Title: Homo sapiens Transient receptor potential cation channel subfamily M member 2 (TRPM2)

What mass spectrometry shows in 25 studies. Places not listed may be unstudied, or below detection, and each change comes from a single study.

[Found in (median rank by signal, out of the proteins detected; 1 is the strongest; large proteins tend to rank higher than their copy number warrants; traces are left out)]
  outer foreskin [#210 of 600 (1 study)]
  inner foreskin [#260 of 580 (1 study)]
  MO3.13 cells [#1000 of 1600 (1 study)]
  iPSC-derived microglia [#2400 of 6700 (2 studies, 1800 to 3100)]
  blood neutrophils [#2300 of 4300 (5 studies, 1700 to 3000)]
  OCI-AML2 cells [#3200 of 6100 (1 study)]
  THP-1 macrophages [#3300 of 6300 (2 studies, 3200 to 3400)]
  iPSC-derived macrophages [#4000 of 9100 (1 study)]
  THP-1 macrophages (Homo sapiens with Vaccinia virus) [#3600 of 7200 (1 study)]
  iPSC-derived cardiomyocytes [#3700 of 6000 (1 study)]
  OCI-AML3 cells [#3900 of 6000 (1 study)]
  SIG-M5 cells [#3800 of 5800 (1 study)]
  U-937 cells [#3900 of 5800 (1 study)]
  MV4-11 cells [#5000 of 8100 (2 studies, 4600 to 5400)]
  Merkel cell carcinoma xenograft tumor (Homo sapiens with Mus musculus) [#5800 of 11000 (1 study)]
  HCT116 cells [#4900 of 7400 (1 study)]
  NALM-6 cells [#5200 of 8100 (1 study)]
  SEM cells [#5300 of 8100 (1 study)]

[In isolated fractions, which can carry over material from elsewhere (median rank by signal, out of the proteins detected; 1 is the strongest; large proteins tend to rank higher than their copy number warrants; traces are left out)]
  TOM-1 cells, cell surface [#300 of 2300 (1 study)]
  SUP-B15 cells, cell surface [#560 of 2300 (1 study)]

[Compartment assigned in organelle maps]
  endoplasmic reticulum (UniProt gives cell membrane and perikaryon) [THP-1 cells]

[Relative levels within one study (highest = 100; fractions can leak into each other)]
  TOM-1 cells cell surface 100, SUP-B15 cells cell surface 27, KOPN-8 cells cell surface 16, BV-173 cells cell surface 6, down to REH cells cell surface 3
  NALM-6 cells 100, Kasumi-10 cells 52, MHH-CALL-2 cells 41, TMD5 cells 37, down to COG-LL-394h cells 8

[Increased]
  EBV infection (4 days) vs uninfected [primary B cells isolated from human peripheral blood and cultured]: 2.5× (n=3)
  EBV infection (7 days) vs uninfected [primary B cells isolated from human peripheral blood and cultured]: 5.1× (n=3)
  EBV infection (14 days) vs uninfected [primary B cells isolated from human peripheral blood and cultured]: 3.9× (n=3)

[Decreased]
  DOT1L inhibitor plus EZH2 inhibitor vs DMSO [human SU-DHL-6 diffuse large B cell lymphoma cells]: 3× (n=4)